EMIHUDRAFT_432606 Succinate-semialdehyde dehydrogenase in Emiliania huxleyi [R1DVE7]

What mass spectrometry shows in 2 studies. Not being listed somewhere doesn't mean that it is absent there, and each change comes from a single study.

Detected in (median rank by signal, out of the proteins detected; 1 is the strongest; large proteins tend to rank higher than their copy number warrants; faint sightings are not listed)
- cultured cells: #430 of 2300 (2 studies, 360 to 510)

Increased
- Emiliania huxleyi cultures; 100 nM HHQ vs DMSO control: 1.9-fold (n=4)
- axenic Emiliania huxleyi CCMP2090 cultures; 10 ng/ml HHQ vs DMSO vehicle control: 1.8-fold (n=4)
- axenic Emiliania huxleyi CCMP2090 cultures; 100 ng/ml HHQ vs DMSO vehicle control: 4.3-fold (n=4)